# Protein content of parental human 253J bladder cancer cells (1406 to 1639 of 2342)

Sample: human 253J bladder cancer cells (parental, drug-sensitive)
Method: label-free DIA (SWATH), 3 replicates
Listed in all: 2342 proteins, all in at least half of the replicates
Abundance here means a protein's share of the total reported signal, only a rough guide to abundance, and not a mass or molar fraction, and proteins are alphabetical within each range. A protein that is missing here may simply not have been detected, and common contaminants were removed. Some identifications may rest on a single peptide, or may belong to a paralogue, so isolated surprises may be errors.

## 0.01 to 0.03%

| gene | accession | name |
| --- | --- | --- |
| ABHD17B | Q5VST6 | Alpha/beta hydrolase domain-containing protein 17B |
| ABI1 | Q8IZP0 | Abl interactor 1 |
| ACAT2 | Q9BWD1 | Acetyl-CoA acetyltransferase, cytosolic |
| ADRM1 | Q16186 | Proteasomal ubiquitin receptor ADRM1 |
| AHNAK | Q09666 | Neuroblast differentiation-associated protein AHNAK |
| ALDH1B1 | P30837 | Aldehyde dehydrogenase X, mitochondrial |
| ALDH7A1 | P49419 | Alpha-aminoadipic semialdehyde dehydrogenase |
| AMPD2 | Q01433 | AMP deaminase 2 |
| ANP32A | P39687 | Acidic leucine-rich nuclear phosphoprotein 32 family member A |
| AP1G2 | O75843 | AP-1 complex subunit gamma-like 2 |
| AP1M1 | Q9BXS5 | AP-1 complex subunit mu-1 |
| AP2A1 | O95782 | AP-2 complex subunit alpha-1 |
| AP3D1 | O14617 | AP-3 complex subunit delta-1 |
| APMAP | Q9HDC9 | Adipocyte plasma membrane-associated protein |
| APOL1 | O14791 | Apolipoprotein L1 |
| ARMC1 | Q9NVT9 | Armadillo repeat-containing protein 1 |
| ARMT1 | Q9H993 | Damage-control phosphatase ARMT1 |
| ASF1B | Q9NVP2 | Histone chaperone ASF1B |
| ASL | P04424 | Argininosuccinate lyase |
| ATG7 | O95352 | Ubiquitin-like modifier-activating enzyme ATG7 |
| ATXN2L | Q8WWM7 | Ataxin-2-like protein |
| BAG6 | P46379 | Large proline-rich protein BAG6 |
| BCAS2 | O75934 | Pre-mRNA-splicing factor SPF27 |
| BCLAF1 | Q9NYF8 | Bcl-2-associated transcription factor 1 |
| BRIX1 | Q8TDN6 | Ribosome biogenesis protein BRX1 homolog |
| C1QBP | Q07021 | Complement component 1 Q subcomponent-binding protein, mitochondrial |
| CAND1 | Q86VP6 | Cullin-associated NEDD8-dissociated protein 1 |
| CAP2 | P40123 | Adenylyl cyclase-associated protein 2 |
| CASP7 | P55210 | Caspase-7 |
| CAVIN1 | Q6NZI2 | Caveolae-associated protein 1 |
| CCDC9 | Q9Y3X0 | Coiled-coil domain-containing protein 9 |
| CIAPIN1 | Q6FI81 | Anamorsin |
| CIRBP | Q14011 | Cold-inducible RNA-binding protein |
| CLIP1 | P30622 | CAP-Gly domain-containing linker protein 1 |
| CNN3 | Q15417 | Calponin-3 |
| COG5 | Q9UP83 | Conserved oligomeric Golgi complex subunit 5 |
| COPB1 | P53618 | Coatomer subunit beta |
| COPS4 | Q9BT78 | COP9 signalosome complex subunit 4 |
| CORO1B | Q9BR76 | Coronin-1B |
| COX5A | P20674 | Cytochrome c oxidase subunit 5A, mitochondrial |
| CPA3 | P15088 | Mast cell carboxypeptidase A |
| CPQ | Q9Y646 | Carboxypeptidase Q |
| CRNKL1 | Q9BZJ0 | Crooked neck-like protein 1 |
| CSE1L | P55060 | Exportin-2 |
| CSTF3 | Q12996 | Cleavage stimulation factor subunit 3 |
| DARS2 | Q6PI48 | Aspartate--tRNA ligase, mitochondrial |
| DCAF7 | P61962 | DDB1- and CUL4-associated factor 7 |
| DCTN2 | Q13561 | Dynactin subunit 2 |
| DCTN3 | O75935 | Dynactin subunit 3 |
| DDX3X | O00571 | ATP-dependent RNA helicase DDX3X |
| DDX6 | P26196 | Probable ATP-dependent RNA helicase DDX6 |
| DECR1 | Q16698 | 2,4-dienoyl-CoA reductase [(3E)-enoyl-CoA-producing], mitochondrial |
| DENR | O43583 | Density-regulated protein |
| DFFA | O00273 | DNA fragmentation factor subunit alpha |
| DHPS | P49366 | Deoxyhypusine synthase |
| DHX15 | O43143 | ATP-dependent RNA helicase DHX15 |
| DHX30 | Q7L2E3 | ATP-dependent RNA helicase DHX30 |
| DIAPH2 | O60879 | Protein diaphanous homolog 2 |
| DLGAP4 | Q9Y2H0 | Disks large-associated protein 4 |
| DNAJC10 | Q8IXB1 | DnaJ homolog subfamily C member 10 |
| DPM1 | O60762 | Dolichol-phosphate mannosyltransferase subunit 1 |
| DPP9 | Q86TI2 | Dipeptidyl peptidase 9 |
| DUT | P33316 | Deoxyuridine 5'-triphosphate nucleotidohydrolase, mitochondrial |
| ECHDC1 | Q9NTX5 | Ethylmalonyl-CoA decarboxylase |
| ECI1 | P42126 | Enoyl-CoA delta isomerase 1, mitochondrial |
| EHD4 | Q9H223 | EH domain-containing protein 4 |
| EHHADH | Q08426 | Peroxisomal bifunctional enzyme |
| EIF3G | O75821 | Eukaryotic translation initiation factor 3 subunit G |
| EML2 | O95834 | Echinoderm microtubule-associated protein-like 2 |
| ENAH | Q8N8S7 | Protein enabled homolog |
| EPB41L1 | Q9H4G0 | Band 4.1-like protein 1 |
| ESD | P10768 | S-formylglutathione hydrolase |
| ETFA | P13804 | Electron transfer flavoprotein subunit alpha, mitochondrial |
| EXOC8 | Q8IYI6 | Exocyst complex component 8 |
| EXOSC6 | Q5RKV6 | Exosome complex component MTR3 |
| FAM107B | Q9H098 | Protein FAM107B |
| FAM50A | Q14320 | Protein FAM50A |
| FTH1 | P02794 | Ferritin heavy chain |
| GALE | Q14376 | UDP-glucose 4-epimerase |
| GALK1 | P51570 | Galactokinase |
| GBA1 | P04062 | Lysosomal acid glucosylceramidase |
| GBP1 | P32455 | Guanylate-binding protein 1 |
| GDA | Q9Y2T3 | Guanine deaminase |
| GOLGA3 | Q08378 | Golgin subfamily A member 3 |
| GOLT1B | Q9Y3E0 | Vesicle transport protein GOT1B |
| GOT1 | P17174 | Aspartate aminotransferase, cytoplasmic |
| GRN | P28799 | Progranulin |
| HDDC2 | Q7Z4H3 | 5'-deoxynucleotidase HDDC2 |
| HEATR1 | Q9H583 | HEAT repeat-containing protein 1 |
| HS1BP3 | Q53T59 | HCLS1-binding protein 3 |
| HTATIP2 | Q9BUP3 | Protein HTATIP2 |
| HUWE1 | Q7Z6Z7 | E3 ubiquitin-protein ligase HUWE1 |
| IAH1 | Q2TAA2 | Isoamyl acetate-hydrolyzing esterase 1 homolog |
| IARS2 | Q9NSE4 | Isoleucine--tRNA ligase, mitochondrial |
| IFI35 | P80217 | Interferon-induced 35 kDa protein |
| IGF2 | P01344 | Insulin-like growth factor 2 |
| IGF2BP2 | Q9Y6M1 | Insulin-like growth factor 2 mRNA-binding protein 2 |
| IGF2BP3 | O00425 | Insulin-like growth factor 2 mRNA-binding protein 3 |
| IGF2R | P11717 | Cation-independent mannose-6-phosphate receptor |
| IPO5 | O00410 | Importin-5 |
| ITGB4 | P16144 | Integrin beta-4 |
| ITPA | Q9BY32 | Inosine triphosphate pyrophosphatase |
| LAMB1 | P07942 | Laminin subunit beta-1 |
| LAMC1 | P11047 | Laminin subunit gamma-1 |
| LAMTOR3 | Q9UHA4 | Ragulator complex protein LAMTOR3 |
| LPP | Q93052 | Lipoma-preferred partner |
| LRPAP1 | P30533 | Alpha-2-macroglobulin receptor-associated protein |
| LRRC40 | Q9H9A6 | Leucine-rich repeat-containing protein 40 |
| LRRC47 | Q8N1G4 | Leucine-rich repeat-containing protein 47 |
| LYPLAL1 | Q5VWZ2 | Lysophospholipase-like protein 1 |
| M6PR | P20645 | Cation-dependent mannose-6-phosphate receptor |
| MAN2B1 | O00754 | Lysosomal alpha-mannosidase |
| MAP2K2 | P36507 | Dual specificity mitogen-activated protein kinase kinase 2 |
| MCMBP | Q9BTE3 | Mini-chromosome maintenance complex-binding protein |
| MFGE8 | Q08431 | Lactadherin |
| MMAB | Q96EY8 | Corrinoid adenosyltransferase MMAB |
| MOCS3 | O95396 | Adenylyltransferase and sulfurtransferase MOCS3 |
| MRPL12 | P52815 | Large ribosomal subunit protein bL12m |
| MRPL22 | Q9NWU5 | Large ribosomal subunit protein uL22m |
| MRPL44 | Q9H9J2 | Large ribosomal subunit protein mL44 |
| MTA2 | O94776 | Metastasis-associated protein MTA2 |
| MX2 | P20592 | Interferon-induced GTP-binding protein Mx2 |
| MYO1C | O00159 | Unconventional myosin-Ic |
| NAGK | Q9UJ70 | N-acetyl-D-glucosamine kinase |
| NAXE | Q8NCW5 | NAD(P)H-hydrate epimerase |
| NDUFA8 | P51970 | NADH dehydrogenase [ubiquinone] 1 alpha subcomplex subunit 8 |
| NDUFV1 | P49821 | NADH dehydrogenase [ubiquinone] flavoprotein 1, mitochondrial |
| NFKB2 | Q00653 | Nuclear factor NF-kappa-B p100 subunit |
| NIBAN1 | Q9BZQ8 | Protein Niban 1 |
| NIBAN2 | Q96TA1 | Protein Niban 2 |
| NIPSNAP3A | Q9UFN0 | Protein NipSnap homolog 3A |
| NOP58 | Q9Y2X3 | Nucleolar protein 58 |
| NT5C2 | P49902 | Cytosolic purine 5'-nucleotidase |
| NT5DC1 | Q5TFE4 | 5'-nucleotidase domain-containing protein 1 |
| NUDT21 | O43809 | Cleavage and polyadenylation specificity factor subunit 5 |
| NUP88 | Q99567 | Nuclear pore complex protein Nup88 |
| OAT | P04181 | Ornithine aminotransferase, mitochondrial |
| OSBPL8 | Q9BZF1 | Oxysterol-binding protein-related protein 8 |
| OXSR1 | O95747 | Serine/threonine-protein kinase OSR1 |
| P3H2 | Q8IVL5 | Prolyl 3-hydroxylase 2 |
| PARD3 | Q8TEW0 | Partitioning defective 3 homolog |
| PARP4 | Q9UKK3 | Protein mono-ADP-ribosyltransferase PARP4 |
| PAWR | Q96IZ0 | PRKC apoptosis WT1 regulator protein |
| PAXX | Q9BUH6 | Protein PAXX |
| PCBD1 | P61457 | Pterin-4-alpha-carbinolamine dehydratase |
| PCM1 | Q15154 | Pericentriolar material 1 protein |
| PDCD10 | Q9BUL8 | Programmed cell death protein 10 |
| PEPD | P12955 | Xaa-Pro dipeptidase |
| PFDN4 | Q9NQP4 | Prefoldin subunit 4 |
| PITRM1 | Q5JRX3 | Presequence protease, mitochondrial |
| POGLUT3 | Q7Z4H8 | Protein O-glucosyltransferase 3 |
| POLA2 | Q14181 | DNA polymerase alpha subunit B |
| POMP | Q9Y244 | Proteasome maturation protein |
| PPME1 | Q9Y570 | Protein phosphatase methylesterase 1 |
| PPP1R12A | O14974 | Protein phosphatase 1 regulatory subunit 12A |
| PPP2R1A | P30153 | Serine/threonine-protein phosphatase 2A 65 kDa regulatory subunit A alpha isoform |
| PRKACA | P17612 | cAMP-dependent protein kinase catalytic subunit alpha |
| PRPF31 | Q8WWY3 | U4/U6 small nuclear ribonucleoprotein Prp31 |
| PRPF4 | O43172 | U4/U6 small nuclear ribonucleoprotein Prp4 |
| PRPSAP2 | O60256 | Phosphoribosyl pyrophosphate synthase-associated protein 2 |
| PSMB8 | P28062 | Proteasome subunit beta type-8 |
| PTPA | Q15257 | Serine/threonine-protein phosphatase 2A activator |
| PTTG1IP | P53801 | Pituitary tumor-transforming gene 1 protein-interacting protein |
| Q6ZSR9 | Q6ZSR9 | Uncharacterized protein FLJ45252 |
| QTRT2 | Q9H974 | Queuine tRNA-ribosyltransferase accessory subunit 2 |
| RAB10 | P61026 | Ras-related protein Rab-10 |
| RASA1 | P20936 | Ras GTPase-activating protein 1 |
| RBM25 | P49756 | RNA-binding protein 25 |
| RCN2 | Q14257 | Reticulocalbin-2 |
| RER1 | O15258 | Protein RER1 |
| RHEB | Q15382 | GTP-binding protein Rheb |
| RNF40 | O75150 | E3 ubiquitin-protein ligase BRE1B |
| RPL8 | P62917 | Large ribosomal subunit protein uL2 |
| RTCB | Q9Y3I0 | RNA-splicing ligase RtcB homolog |
| SART3 | Q15020 | Spliceosome associated factor 3, U4/U6 recycling protein |
| SCAMP3 | O14828 | Secretory carrier-associated membrane protein 3 |
| SEPHS1 | P49903 | Selenide, water dikinase 1 |
| SEPTIN2 | Q15019 | Septin-2 |
| SF3A1 | Q15459 | Splicing factor 3A subunit 1 |
| SF3B1 | O75533 | Splicing factor 3B subunit 1 |
| SFXN1 | Q9H9B4 | Sideroflexin-1 |
| SKIC2 | Q15477 | Superkiller complex protein 2 |
| SLC27A4 | Q6P1M0 | Long-chain fatty acid transport protein 4 |
| SMARCA5 | O60264 | SWI/SNF-related matrix-associated actin-dependent regulator of chromatin subfamily A member 5 |
| SMC2 | O95347 | Structural maintenance of chromosomes protein 2 |
| SMTN | P53814 | Smoothelin |
| SMU1 | Q2TAY7 | WD40 repeat-containing protein SMU1 |
| SNRNP40 | Q96DI7 | U5 small nuclear ribonucleoprotein 40 kDa protein |
| SNTB2 | Q13425 | Beta-2-syntrophin |
| SNX1 | Q13596 | Sorting nexin-1 |
| SNX5 | Q9Y5X3 | Sorting nexin-5 |
| SORBS3 | O60504 | Vinexin |
| SORD | Q00796 | Sorbitol dehydrogenase |
| SPPL2A | Q8TCT8 | Signal peptide peptidase-like 2A |
| SRC | P12931 | Proto-oncogene tyrosine-protein kinase Src |
| SRP19 | P09132 | Signal recognition particle 19 kDa protein |
| SRRM1 | Q8IYB3 | Serine/arginine repetitive matrix protein 1 |
| STAT1 | P42224 | Signal transducer and activator of transcription 1-alpha/beta |
| STAT3 | P40763 | Signal transducer and activator of transcription 3 |
| STXBP2 | Q15833 | Syntaxin-binding protein 2 |
| SUMF2 | Q8NBJ7 | Inactive C-alpha-formylglycine-generating enzyme 2 |
| TAGLN2 | P37802 | Transgelin-2 |
| TBC1D23 | Q9NUY8 | TBC1 domain family member 23 |
| TCEA1 | P23193 | Transcription elongation factor A protein 1 |
| TIMM9 | Q9Y5J7 | Mitochondrial import inner membrane translocase subunit Tim9 |
| TJP2 | Q9UDY2 | Tight junction protein 2 |
| TMEM205 | Q6UW68 | Transmembrane protein 205 |
| TMOD3 | Q9NYL9 | Tropomodulin-3 |
| TMPO | P42166 | Lamina-associated polypeptide 2, isoform alpha |
| TOMM22 | Q9NS69 | Mitochondrial import receptor subunit TOM22 homolog |
| TOMM34 | Q15785 | Mitochondrial import receptor subunit TOM34 |
| TOP2B | Q02880 | DNA topoisomerase 2-beta |
| TOR1AIP1 | Q5JTV8 | Torsin-1A-interacting protein 1 |
| TPM4 | P67936 | Tropomyosin alpha-4 chain |
| TRAPPC4 | Q9Y296 | Trafficking protein particle complex subunit 4 |
| TRIM47 | Q96LD4 | E3 ubiquitin-protein ligase TRIM47 |
| TRMT5 | Q32P41 | tRNA (guanine(37)-N(1))-methyltransferase |
| TSC22D4 | Q9Y3Q8 | TSC22 domain family protein 4 |
| TSN | Q15631 | Translin |
| TSNAX | Q99598 | Translin-associated protein X |
| TWF1 | Q12792 | Twinfilin-1 |
| TXLNA | P40222 | Alpha-taxilin |
| U2SURP | O15042 | U2 snRNP-associated SURP motif-containing protein |
| UBA3 | Q8TBC4 | NEDD8-activating enzyme E1 catalytic subunit |
| UBE2B | P63146 | Ubiquitin-conjugating enzyme E2 B |
| UCHL5 | Q9Y5K5 | Ubiquitin carboxyl-terminal hydrolase isozyme L5 |
| URM1 | Q9BTM9 | Ubiquitin-related modifier 1 |
| VPS26A | O75436 | Vacuolar protein sorting-associated protein 26A |
| VPS4B | O75351 | Vacuolar protein sorting-associated protein 4B |
| WDFY1 | Q8IWB7 | WD repeat and FYVE domain-containing protein 1 |
| WDR55 | Q9H6Y2 | WD repeat-containing protein 55 |
| YARS1 | P54577 | Tyrosine--tRNA ligase, cytoplasmic |
| ZNF326 | Q5BKZ1 | DBIRD complex subunit ZNF326 |
| ZPR1 | O75312 | Zinc finger protein ZPR1 |